**CAR 8:0;DC**

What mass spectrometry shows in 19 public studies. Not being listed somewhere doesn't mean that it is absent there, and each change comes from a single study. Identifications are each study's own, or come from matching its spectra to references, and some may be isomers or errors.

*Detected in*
* blood plasma (Homo sapiens)	10 studies
* blood plasma (Mus musculus)	3 studies
* blood serum (Homo sapiens)	2 studies
* urine (Homo sapiens)	2 studies
* cecal contents (Mus musculus)	1 study
* cecal contents (Mus musculus with Clostridioides difficile)	1 study
* blood plasma (Mus musculus with Plasmodium chabaudi)	1 study
* blood serum (Mus musculus)	1 study
* feces (microbial community with Homo sapiens)	1 study

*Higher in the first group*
* plasma of patients with COVID-19; during COVID-19 vs before COVID-19 diagnosis: 1.6× (n=86)

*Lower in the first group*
* serum of adult people; Crohn disease vs non-IBD controls: 1.8× (n=20)
* serum of adult people; Crohn disease vs ulcerative colitis: 2.9× (n=20)
* cecal content of cefoperazone-treated adult C57BL/6 mice; 30 h after C. difficile challenge vs before challenge: 3.4× (n=7)
* stool of people with primary Clostridioides difficile infection; week 4 vs week 1 after diagnosis: 2.6× (n=36)